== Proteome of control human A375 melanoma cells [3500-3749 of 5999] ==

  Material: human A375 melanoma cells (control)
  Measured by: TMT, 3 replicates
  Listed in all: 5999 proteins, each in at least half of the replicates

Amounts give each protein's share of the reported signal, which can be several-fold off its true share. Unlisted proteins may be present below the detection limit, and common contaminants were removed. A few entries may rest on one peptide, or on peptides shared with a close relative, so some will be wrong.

  ECD (Protein ecdysoneless homolog) [O95905] — 51 ppm
  TMEM263 (Transmembrane protein 263) [Q8WUH6] — 51 ppm
  PKN1 (Serine/threonine-protein kinase N1) [Q16512] — 51 ppm
  GMPPB (Mannose-1-phosphate guanyltransferase beta) [A0A7I2V2Y5] — 51 ppm
  Q53HQ7 (Elongation factor 1-alpha) — 51 ppm
  CHD8 (Chromodomain-helicase-DNA-binding protein 8) [Q9HCK8] — 51 ppm
  KAT2A (Histone acetyltransferase KAT2A) [Q92830] — 51 ppm
  KIAA2013 (Uncharacterized protein KIAA2013) [Q8IYS2] — 51 ppm
  TSNAX (Translin-associated factor X, isoform CRA_c) [A0A024R3V8] — 51 ppm
  RRM2B (Ribonucleoside-diphosphate reductase subunit M2 B) [Q7LG56] — 51 ppm
  PAK4 (non-specific serine/threonine protein kinase) [A0A024R0J1] — 51 ppm
  ZMYM3 (Zinc finger MYM-type protein 3) [Q14202] — 51 ppm
  PPM1A (protein-serine/threonine phosphatase) [A0A024R6A5] — 50 ppm
  OCRL (phosphoinositide 5-phosphatase) [A0A2X0TVZ9] — 50 ppm
  SDF4 (45 kDa calcium-binding protein) [A0A5F9UP49] — 50 ppm
  LONP2 (Lon protease homolog 2, peroxisomal) [Q86WA8] — 50 ppm
  B2RAR6 (Elongation factor 1-delta) — 50 ppm
  INPP1 (INPP1 protein) [Q6IBG4] — 50 ppm
  UBXN6 (UBX domain-containing protein 6) [Q9BZV1] — 50 ppm
  TRIM32 (Tripartite motif-containing 32, isoform CRA_a) [A0A024R843] — 50 ppm
  B3KNH6 (cDNA FLJ14631 fis, clone NT2RP2000660, highly similar to Homo sapiens fidgetin-like 1 (FIGNL1), mRNA) — 50 ppm
  Q69EZ8 (Prothrombin) — 50 ppm
  MTPAP (Poly(A) RNA polymerase, mitochondrial) [Q9NVV4] — 50 ppm
  MED10 (Mediator of RNA polymerase II transcription subunit 10) [Q9BTT4] — 50 ppm
  TIMM10 (Mitochondrial import inner membrane translocase subunit Tim10) [P62072] — 50 ppm
  RPS27 (Small ribosomal subunit protein eS27) [P42677] — 50 ppm
  PLD3 (5-3 exonuclease PLD3) [A0A8V8TRD4] — 50 ppm
  UCKL1 (Uridine-cytidine kinase-like 1) [Q9NWZ5] — 50 ppm
  ATP6V1G1 (V-type proton ATPase subunit G) [A0A024R883] — 50 ppm
  MYCBP2 (RCR-type E3 ubiquitin transferase) [A0A8Q3SHQ2] — 50 ppm
  B2R7G4 (cDNA, FLJ93435, highly similar to Homo sapiens general transcription factor IIH, polypeptide 1 (62kD subunit) (GTF2H1), mRNA) — 50 ppm
  PRCC (Papillary renal cell carcinoma isoform 1) [A0A0S2Z456] — 50 ppm
  BCKDK (Branched-chain alpha-ketoacid dehydrogenase kinase) [O14874] — 50 ppm
  GINS3 (DNA replication complex GINS protein PSF3) [A0A0S2Z5L0] — 50 ppm
  CCDC93 (Coiled-coil domain-containing protein 93) [F8W9X7] — 50 ppm
  SUDS3 (Sin3 histone deacetylase corepressor complex component SDS3) [Q9H7L9] — 50 ppm
  DLG1 (Disks large homolog 1) [A0A590UJS9] — 50 ppm
  MTCH1 (MTCH1 protein) [A4FVA6] — 50 ppm
  TMEM97 (Sigma intracellular receptor 2) [Q5BJF2] — 50 ppm
  B2RDT8 (cDNA, FLJ96764, highly similar to Homo sapiens sorting nexin 8 (SNX8), mRNA) — 50 ppm
  UFC1 (Ubiquitin-fold modifier-conjugating enzyme 1) [Q9Y3C8] — 50 ppm
  B3KQQ7 (Beta-1,4-glucuronyltransferase 1) — 50 ppm
  RBMS2 (RNA-binding motif, single-stranded-interacting protein 2) [Q15434] — 50 ppm
  ARAP1 (Arf-GAP with Rho-GAP domain, ANK repeat and PH domain-containing protein 1) [Q96P48] — 49 ppm
  ACOT8 (Acyl-coenzyme A thioesterase 8) [O14734] — 49 ppm
  ITPR1 (Inositol 1,4,5-trisphosphate receptor) [A0A3B3ITQ1] — 49 ppm
  FAM98A (Family with sequence similarity 98, member A) [I6L9E8] — 49 ppm
  ELL (RNA polymerase II elongation factor ELL) [P55199] — 49 ppm
  TMED4 (Transmembrane emp24 domain-containing protein 4) [Q7Z7H5] — 49 ppm
  HECTD3 (E3 ubiquitin-protein ligase HECTD3) [Q5T447] — 49 ppm
  PINX1 (PIN2/TERF1-interacting telomerase inhibitor 1) [Q96BK5] — 49 ppm
  NOP16 (Nucleolar protein 16) [Q9Y3C1] — 49 ppm
  SEMA4C (Semaphorin-4C) [Q9C0C4] — 49 ppm
  IPO8 (Importin-8) [O15397] — 49 ppm
  SMIM12 (Small integral membrane protein 12) [Q96EX1] — 49 ppm
  DNAJC9 (DnaJ homolog subfamily C member 9) [Q8WXX5] — 49 ppm
  SURF1 (SURF1-like protein) [E5KRX5] — 49 ppm
  CAAP1 (Caspase activity and apoptosis inhibitor 1) [Q9H8G2] — 49 ppm
  VEZF1 (Vascular endothelial zinc finger 1) [J3QSH4] — 49 ppm
  PREPL (Prolyl endopeptidase-like) [Q4J6C6] — 49 ppm
  D7RF68 (AGTRAP-BRAF fusion protein) — 49 ppm
  hCG_2003792 (HCG2003792, isoform CRA_b) [A0A024R5Q1] — 49 ppm
  MED16 (Mediator of RNA polymerase II transcription subunit 16) [Q9Y2X0] — 49 ppm
  YY1 (Transcriptional repressor protein YY1) [P25490] — 49 ppm
  TUBB2B (Tubulin beta-2B chain) [Q9BVA1] — 49 ppm
  RNGTT (mRNA-capping enzyme) [O60942] — 49 ppm
  STX10 (Syntaxin-10) [O60499] — 49 ppm
  DOCK1 (DOCK1) [A0A2X0U2H5] — 49 ppm
  NUP35 (Nucleoporin NUP35) [Q8NFH5] — 49 ppm
  SLC30A1 (Proton-coupled zinc antiporter SLC30A1) [Q9Y6M5] — 49 ppm
  MRPL28 (Large ribosomal subunit protein bL28m) [Q13084] — 49 ppm
  SLC2A3 (Solute carrier family 2, facilitated glucose transporter member 3) [P11169] — 49 ppm
  STX3 (Syntaxin 3B) [A0A0J9YW33] — 49 ppm
  CAV2 (Caveolin-2) [P51636] — 49 ppm
  SLC34A3 (Sodium-dependent phosphate transport protein 2C) [Q8N130] — 49 ppm
  LSM8 (U6 snRNA-associated Sm-like protein LSm8) [O95777] — 49 ppm
  POLR2I (DNA-directed RNA polymerase II subunit RPB9) [P36954] — 49 ppm
  FAM54B (Mitochondrial fission regulator) [A0A0S2Z5H6] — 49 ppm
  TFDP1 (Transcription factor Dp-1) [Q5JSB5] — 49 ppm
  EXOSC4 (Exosome complex component RRP41) [Q9NPD3] — 48 ppm
  CASP4 (Caspase-4) [P49662] — 48 ppm
  DPH5 (Diphthine methyl ester synthase) [Q9H2P9] — 48 ppm
  FLNA (Filamin-A) [P21333] — 48 ppm
  RPL37 (Ribosomal protein L37) [A0A024R0A2] — 48 ppm
  Q9HC06 (Endoplasmic reticulum-Golgi intermediate compartment protein) — 48 ppm
  ASAH1 (Acid ceramidase) [A0A1B0GUE3] — 48 ppm
  FAM210A (Protein FAM210A) [Q96ND0] — 48 ppm
  MMTAG2 (Multiple myeloma tumor-associated protein 2) [Q9BU76] — 48 ppm
  REPS1 (RalBP1-associated Eps domain-containing protein 1) [Q96D71] — 48 ppm
  GOSR1 (Golgi SNAP receptor complex member 1) [E9PCW1] — 48 ppm
  B3KRG8 (Lipase) — 48 ppm
  B4DZF6 (cDNA FLJ54206, highly similar to Ubiquilin-4) — 48 ppm
  RFX1 (MHC class II regulatory factor RFX1) [P22670] — 48 ppm
  BCL10 (B-cell lymphoma/leukemia 10) [A0A087WWW9] — 48 ppm
  NR2F2 (Nuclear receptor subfamily 2, group F, member 2, isoform CRA_a) [F1D8R0] — 48 ppm
  HIRA (Protein HIRA) [P54198] — 48 ppm
  PSTK (Chromosome 10 open reading frame 89, isoform CRA_b) [H7BYY4] — 48 ppm
  B2R5R1 (cDNA, FLJ92578, highly similar to Homo sapiens glycoprotein (transmembrane) nmb (GPNMB), mRNA) — 48 ppm
  DIS3L2 (DIS3-like exonuclease 2) [Q8IYB7] — 48 ppm
  A0A384P5L6 (Fumarylacetoacetase) — 48 ppm
  BTF3L4 (Transcription factor BTF3 homolog 4) [Q96K17] — 48 ppm
  TRMT5 (tRNA (guanine(37)-N(1))-methyltransferase) [Q32P41] — 48 ppm
  A8K7V7 (von Willebrand factor) — 48 ppm
  ASF1B (ASF1 anti-silencing function 1 homolog B (S. cerevisiae), isoform CRA_a) [A0A024R7G4] — 48 ppm
  A8K9A4 (cDNA FLJ75154, highly similar to Homo sapiens heterogeneous nuclear ribonucleoprotein C (C1/C2), mRNA) — 48 ppm
  A0A140VK05 (Testicular secretory protein Li 5) — 48 ppm
  TRUB1 (Pseudouridylate synthase TRUB1) [Q8WWH5] — 48 ppm
  B4DXW2 (cDNA FLJ60947, highly similar to Coiled-coil domain-containing protein 9) — 47 ppm
  CUTC (Copper homeostasis protein cutC homolog) [Q9NTM9] — 47 ppm
  MRPL10 (Mitochondrial ribosomal protein L10, isoform CRA_d) [B4DEH0] — 47 ppm
  BABAM2 (BRISC and BRCA1-A complex member 2) [F8W733] — 47 ppm
  SIPA1 (Signal-induced proliferation-associated protein 1) [F6RY50] — 47 ppm
  SPCS1 (Signal peptidase complex subunit 1) [A0A5F9YFS9] — 47 ppm
  AGPAT5 (AGPAT5 protein) [Q6NUM7] — 47 ppm
  LMAN2L (VIP36-like protein) [Q9H0V9] — 47 ppm
  DNAJC16 (DnaJ homolog subfamily C member 16) [Q5TDG9] — 47 ppm
  REEP4 (Receptor expression-enhancing protein 4) [Q9H6H4] — 47 ppm
  MED28 (Mediator of RNA polymerase II transcription subunit 28) [H0YAA8] — 47 ppm
  FRMD5 (FERM domain-containing protein 5) [B5MC67] — 47 ppm
  SNCA (Alpha-synuclein) [Q4W5L2] — 47 ppm
  POLR3G (DNA-directed RNA polymerase III subunit) [A0A024RAM1] — 47 ppm
  NIPBL (Nipped-B protein) [A0A590UJS4] — 47 ppm
  SLC30A6 (Solute carrier family 30 (Zinc transporter), member 6, isoform CRA_b) [B5MCR8] — 47 ppm
  KIF15 (Kinesin-like protein KIF15) [Q9NS87] — 47 ppm
  EHMT1 (Histone-lysine N-methyltransferase EHMT1) [Q9H9B1] — 47 ppm
  SNX3 (Sorting nexin-3) [O60493] — 47 ppm
  BCAT2 (Branched-chain-amino-acid aminotransferase) [B3KSI3] — 47 ppm
  MRPL21 (Large ribosomal subunit protein bL21m) [Q7Z2W9] — 47 ppm
  STX16 (Syntaxin-16) [O14662] — 47 ppm
  DLGAP4 (Disks large-associated protein 4) [Q9Y2H0] — 47 ppm
  MXRA7 (Matrix-remodeling-associated protein 7) [P84157] — 47 ppm
  MOSPD2 (Motile sperm domain-containing protein 2) [Q8NHP6] — 47 ppm
  UPP1 (Uridine phosphorylase 1) [Q16831] — 47 ppm
  B4DMG1 (cDNA FLJ57155, highly similar to High mobility group protein 20A) — 47 ppm
  RCC1L (RCC1-like G exchanging factor-like protein) [A0A087WT38] — 47 ppm
  MISP (Mitotic interactor and substrate of PLK1) [Q8IVT2] — 47 ppm
  MRPS24 (Small ribosomal subunit protein uS3m) [Q96EL2] — 47 ppm
  TMEM205 (Transmembrane protein 205) [Q6UW68] — 47 ppm
  SLC7A1 (Solute carrier family 7 (Cationic amino acid transporter, y+ system), member 1) [A0A0A8K9B7] — 47 ppm
  CAMK2G (calcium/calmodulin-dependent protein kinase) [Q5SWX3] — 46 ppm
  B3KRK1 (cDNA FLJ34442 fis, clone HLUNG2001507, highly similar to Amphoterin-induced protein 2) — 46 ppm
  GALK2 (N-acetylgalactosamine kinase) [B7ZAX5] — 46 ppm
  ANKRD17 (Ankyrin repeat domain-containing protein 17) [O75179] — 46 ppm
  B4DI01 (cDNA FLJ53994, highly similar to CDK5 regulatory subunit-associated protein 1) — 46 ppm
  KHDC4 (KH homology domain-containing protein 4) [Q7Z7F0] — 46 ppm
  CHML (Rab proteins geranylgeranyltransferase component A 2) [P26374] — 46 ppm
  DCXR (L-xylulose reductase) [J3KS22] — 46 ppm
  IFI44 (Interferon-induced protein 44) [Q8TCB0] — 46 ppm
  NDUFC2 (NADH dehydrogenase [ubiquinone] 1 subunit C2) [O95298] — 46 ppm
  PPIP5K2 (Inositol hexakisphosphate and diphosphoinositol-pentakisphosphate kinase 2) [A0A8V8TMN4] — 46 ppm
  DGLUCY (D-glutamate cyclase, mitochondrial) [H0YB09] — 46 ppm
  ABHD12 (Lysophosphatidylserine lipase ABHD12) [A0A5F9ZHQ8] — 46 ppm
  TRPS1 (Zinc finger transcription factor Trps1) [Q9UHF7] — 46 ppm
  DNASE2 (deoxyribonuclease II) [A0A024R7F4] — 46 ppm
  CWC27 (Spliceosome-associated protein CWC27 homolog) [A0A8I5KRF5] — 46 ppm
  TREM1 (Triggering receptor expressed on myeloid cells 1) [K7EKM5] — 46 ppm
  MORC2 (ATPase MORC2) [Q9Y6X9] — 46 ppm
  PPM1B (protein-serine/threonine phosphatase) [Q4J6C0] — 46 ppm
  B3KM26 (cDNA FLJ10050 fis, clone HEMBA1001257, highly similar to Alpha-methylacyl-CoA racemase) — 46 ppm
  SSU72 (RNA polymerase II subunit A C-terminal domain phosphatase SSU72) [Q9NP77] — 46 ppm
  ATIC (Bifunctional purine biosynthesis protein ATIC) [P31939] — 46 ppm
  PARP10 (Protein mono-ADP-ribosyltransferase PARP10) [E9PPE7] — 46 ppm
  C12orf10 (C12orf10 protein) [Q96CT6] — 46 ppm
  FAM76B (Protein FAM76B) [Q5HYJ3] — 46 ppm
  ZC3H13 (Zinc finger CCCH domain-containing protein 13) [Q5T200] — 46 ppm
  TUBAL3 (Tubulin alpha chain-like 3) [A6NHL2] — 46 ppm
  EMC10 (ER membrane protein complex subunit 10) [M0R2A0] — 46 ppm
  ALDH4A1 (Multifunctional fusion protein) [A0A024RAC7] — 46 ppm
  A8K6U2 (cDNA FLJ78675, highly similar to Homo sapiens stroma HMG-box containing protein (HBP2) mRNA) — 46 ppm
  HLA-B (HLA class I histocompatibility antigen, B alpha chain) [P01889] — 46 ppm
  MET (Hepatocyte growth factor receptor) [A0A024R728] — 45 ppm
  PRPF38B (Pre-mRNA-splicing factor 38B) [Q5VTL8] — 45 ppm
  YAP1 (Yes-associated protein 1, 65kDa, isoform CRA_b) [A0A024R3E4] — 45 ppm
  LOC221955 (sn-1-specific diacylglycerol lipase) [A0A024QZX9] — 45 ppm
  ADRM1 (Proteasomal ubiquitin receptor ADRM1) [Q16186] — 45 ppm
  NBN (Nibrin) [A0A8V8TM88] — 45 ppm
  PTPRA (Receptor-type tyrosine-protein phosphatase alpha) [P18433] — 45 ppm
  GCDH (Glutaryl CoA dehydrogenase) [A0A2L2DH21] — 45 ppm
  BLVRB (Flavin reductase (NADPH)) [P30043] — 45 ppm
  ATP6AP2 (Renin receptor) [A0A1B0GVW0] — 45 ppm
  DNPH1 (5-hydroxymethyl-dUMP N-hydrolase) [O43598] — 45 ppm
  TAPBP (Tapasin) [A0A0G2JH37] — 45 ppm
  F4ZW66 (NF110b) — 45 ppm
  TMA7 (Translation machinery-associated protein 7) [Q9Y2S6] — 45 ppm
  NT5C (5'(3')-deoxyribonucleotidase, cytosolic type) [Q8TCD5] — 45 ppm
  FLJ11021 (Similar to splicing factor, arginine/serine-rich 4, isoform CRA_f) [B3KMH4] — 45 ppm
  LAMB3 (Laminin subunit beta-3) [Q13751] — 45 ppm
  BABAM1 (BRISC and BRCA1-A complex member 1) [J3KQS6] — 45 ppm
  GINS4 (DNA replication complex GINS protein SLD5) [E5RFF9] — 45 ppm
  PDZD11 (PDZ domain-containing protein 11) [Q5EBL8] — 45 ppm
  PDK1 ([Pyruvate dehydrogenase (acetyl-transferring)] kinase isozyme 1, mitochondrial) [Q15118] — 45 ppm
  MARCHF5 (E3 ubiquitin-protein ligase MARCHF5) [Q9NX47] — 45 ppm
  B4DKJ9 (cDNA FLJ60639, highly similar to Mps one binder kinase activator-like 2) — 45 ppm
  B4E229 (cDNA FLJ56202, highly similar to Smoothelin) — 45 ppm
  CARS1 (Cysteine--tRNA ligase, cytoplasmic) [P49589] — 45 ppm
  RDH14 (Retinol dehydrogenase 14) [Q9HBH5] — 45 ppm
  AK6 (Adenylate kinase isoenzyme 6) [Q9Y3D8] — 45 ppm
  SZRD1 (SUZ RNA-binding domain-containing) [Q7Z422] — 45 ppm
  SUSD2 (Sushi domain containing 2, isoform CRA_a) [A0A140VJW3] — 45 ppm
  DDT (D-dopachrome decarboxylase) [J3KQ18] — 44 ppm
  VPS13A (Intermembrane lipid transfer protein VPS13A) [Q96RL7] — 44 ppm
  SFRS15 (Splicing factor, arginine/serine-rich 15) [Q0P607] — 44 ppm
  NDUFB4 (NADH dehydrogenase [ubiquinone] 1 beta subcomplex subunit 4) [O95168] — 44 ppm
  TRIM65 (E3 ubiquitin-protein ligase TRIM65) [Q6PJ69] — 44 ppm
  TINAGL1 (Tubulointerstitial nephritis antigen-like) [Q9GZM7] — 44 ppm
  ARPP19 (cAMP-regulated phosphoprotein 19) [H3BQ52] — 44 ppm
  GSS (Glutathione synthetase) [A0A2R8Y7I7] — 44 ppm
  PEX3 (Peroxisomal biogenesis factor 3) [P56589] — 44 ppm
  EPN1 (Epsin-1) [Q9Y6I3] — 44 ppm
  ABHD16A (Phosphatidylserine lipase ABHD16A) [A0A0G2JJD3] — 44 ppm
  SLC35A4 (SLC35A4 upstream open reading frame protein) [L0R6Q1] — 44 ppm
  SPPL2A (Signal peptide peptidase-like 2A) [Q8TCT8] — 44 ppm
  LACTB (Serine beta-lactamase-like protein LACTB, mitochondrial) [P83111] — 44 ppm
  USP34 (Ubiquitin carboxyl-terminal hydrolase 34) [Q70CQ2] — 44 ppm
  RWDD4 (RWD domain containing 4A) [K4DI92] — 44 ppm
  NSMCE3 (Non-structural maintenance of chromosomes element 3 homolog) [Q96MG7] — 44 ppm
  GTSF1 (Family with sequence similarity 112, member B, isoform CRA_b) [G3V1V4] — 44 ppm
  MEAF6 (Chromatin modification-related protein MEAF6) [Q9HAF1] — 44 ppm
  NUMB (Numb homolog (Drosophila), isoform CRA_f) [A0A024R681] — 44 ppm
  LSM6 (U6 snRNA-associated Sm-like protein LSm6) [P62312] — 44 ppm
  Q53EV2 (DNA polymerase) — 44 ppm
  TMEM41A (Transmembrane protein 41A) [Q96HV5] — 44 ppm
  B3KMH8 (Autophagy protein 5) — 44 ppm
  PIGK (GPI-anchor transamidase) [Q92643] — 44 ppm
  NFIC (Nuclear factor 1) [Q6FI30] — 44 ppm
  KCTD3 (BTB/POZ domain-containing protein KCTD3) [Q9Y597] — 44 ppm
  PIK3C2A (Phosphatidylinositol-4-phosphate 3-kinase, catalytic subunit type 2 alpha) [L7RRS0] — 44 ppm
  NFYC (Nuclear transcription factor Y subunit gamma) [E9PI99] — 44 ppm
  COMMD4 (COMM domain-containing protein 4) [Q9H0A8] — 44 ppm
  B7ZA00 (cAMP-dependent protein kinase) — 44 ppm
  ATPAF1 (ATP synthase mitochondrial F1 complex assembly factor 1) [H0YEW4] — 44 ppm
  BASP1 (Brain acid soluble protein 1) [P80723] — 44 ppm
  DDRGK1 (DDRGK domain-containing protein 1) [Q96HY6] — 44 ppm
  CSNK1G3 (Casein kinase I isoform gamma-3) [Q9Y6M4] — 44 ppm
  B3KUG0 (cDNA FLJ39778 fis, clone SPLEN2001710, highly similar to Kelch domain-containing protein 4) — 44 ppm
  HS2ST1 (Heparan sulfate 2-O-sulfotransferase 1) [A0A8I5KW95] — 44 ppm
  SLCO4A1 (Solute carrier organic anion transporter family member) [E1P5H9] — 44 ppm
  PRPS1 (Ribose-phosphate pyrophosphokinase 1) [B1ALA9] — 44 ppm
  CCDC88A (Girdin) [A0A2R8Y7B1] — 44 ppm
  RAF1 (non-specific serine/threonine protein kinase) [A0A8I5KSB0] — 44 ppm
  CALB1 (Calbindin) [P05937] — 43 ppm
  A8K8B2 (cDNA FLJ78127, highly similar to Homo sapiens SFRS protein kinase 1 (SRPK1), mRNA) — 43 ppm
  CDC26 (Anaphase-promoting complex subunit CDC26) [A0A024R832] — 43 ppm
  HERC1 (Hect (Homologous to the E6-AP (UBE3A) carboxyl terminus) domain and RCC1 (CHC1)-like domain (RLD) 1, isoform CRA_b) [A0A024R5W0] — 43 ppm
  B3KWN0 (cDNA FLJ43389 fis, clone OCBBF2007068, highly similar to Ankyrin repeat domain-containing protein 52) — 43 ppm
  TRIM4 (E3 ubiquitin-protein ligase TRIM4) [Q9C037] — 43 ppm
  KCTD15 (BTB/POZ domain-containing protein KCTD15) [K7EPF0] — 43 ppm
  ZNF24 (Zinc finger protein 24 (KOX 17), isoform CRA_b) [A0A024RC47] — 43 ppm
  GIT2 (ARF GTPase-activating protein GIT2) [F8VXI9] — 43 ppm
  GOSR2 (Golgi SNAP receptor complex member 2) [A0A1W2PPP5] — 43 ppm